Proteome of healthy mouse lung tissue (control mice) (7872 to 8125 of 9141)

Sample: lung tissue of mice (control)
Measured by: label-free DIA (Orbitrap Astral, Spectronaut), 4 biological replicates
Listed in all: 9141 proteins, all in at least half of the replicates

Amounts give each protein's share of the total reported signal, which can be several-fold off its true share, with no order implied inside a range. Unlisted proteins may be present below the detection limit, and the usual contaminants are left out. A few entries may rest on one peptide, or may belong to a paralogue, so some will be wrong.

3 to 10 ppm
Abcc5; Abcc9; Abhd17a; Abhd17b; Abl2; Abraxas1; Acap1; Actr8; Adat1; Adcy2; Ahi1; Als2; Ammecr1l; Amz2; Ankh.
Apobec3; Arhgap8; Arl10; Armc3; Atf2; Atg4a; Atp1b2; Atp7b; Atrnl1; Azi2; B4galt7; Bag4; Bcl2l11; Brd9; Bspry.
C1qb; Casp12; Cass4; Cbx8; Ccdc126; Ccdc39; Ccdc97; Ccnd1; Cdh6; Cela1; Cela2a; Cep350; Cep83; Cep89; Cers5.
Cfap410; Cgas; Chd1l; Chdh; Chic2; Cimip2c; Cir1; Cmtm4; Cnnm2; Cntrl; Col13a1; Col6a5; Cox16; Csgalnact1; Daxx.
Dcaf13; Dchs1; Dda1; Ddx51; Ddx59; Def6; Dnmt3a; Dph5; Drc1; Dync2i2; Edrf1; Eef1akmt1; Eef2kmt; Egfl7; Eif4enif1.
Elp5; Elp6; Enpp6; Epc1; Ess2; Fam193a; Fam241b; Fbxo9; Fcgr4; Fgl1; Fhip1a; Fhit; Fli1; Fmo4; Fpgs.
Fpr1; G6pd2; Gabpb1; Galnt7; Gemin6; Glb1l; Glb1l2; Glce; Glp1r; Gp6; Gstm3; Gzmb; Hat1; Hdac5; Hdac8.
Herpud2; Hirip3; Hmg20b; Hmgn3; Hydin; Ibtk; Ifi203; Igf1; Igf2bp1; Il18; Il1r1; Ino80c; Ino80d; Ints15; Intu.
Ism1; Itga4; Itpripl2; Kat2a; Kdm2b; Kdm5c; Klhl36; Kmt2a; Kmt2d; Lin9; Lrif1; Lrrc36; Lztr1; Mafk; Man2a2.
Map4k1; Mark4; Mblac1; Megf6; Mettl2; Mfsd2b; Mgmt; Mitd1; Mks1; Mnat1; Mob3c; Mtcp1; Ncoa1; Nefm; Nfat5.
Nfatc2; Nfatc4; Ngdn; Nme5; Nol10; Notch1; Npdc1; Nr2c2ap; Nrp2; Nsrp1; Oasl1; Ogfod1; Orc2; Orc3; Ig heavy chain V regions TEPC 15/S107/HPCM1/HPCM2/HPCM3 (P01787).
Pear1; Pex1; Phf1; Pias1; Pick1; Pik3cd; Pip4p2; Plce1; Pnpla7; Pola1; Polr1a; Pomt2; Prg3; Prim1; Pstpip1.
Ptpn7; UPF0450 protein C17orf58 homolog (Q08AU9); UPF0488 protein C8orf33 homolog (Q3U6N9); UPF0711 protein C18orf21 homolog (Q5XFZ0); Rab7b; Ranbp6; Rasef; Rb1cc1; Rgs14; Rgs18; Rnf13; Rpf1; Rpgr; Rsph14; Rtn4rl2.
Rybp; Sde2; Senp2; Sh3rf2; Shb; Shprh; Sik2; Slc2a8; Slc31a1; Slc37a2; Slc41a3; Slc7a1; Slx9; Smpx; Sned1.
Spag17; Spen; Srpx2; St14; Tada1; Taf10; Taf6l; Tafazzin; Tbc1d14; Tcf20; Tcp11; Tgfb2; Thap12; Thbs4; Tiam1.
Tle4; Tmco6; Tmem106a; Tmem132a; Tmem161b; Tmem186; Trim14; Trit1; Trp53i11; Ttc39c; Tuft1; Txndc16; Tyw1; Usp48; Vasn.
Wdfy2; Wdr75; Wdr89; Zbp1; Zbtb1; Zcchc17; Zdhhc18; Zdhhc21; Zfp91; Zgpat; Znf148; Znf346; Znf771; Znrf2.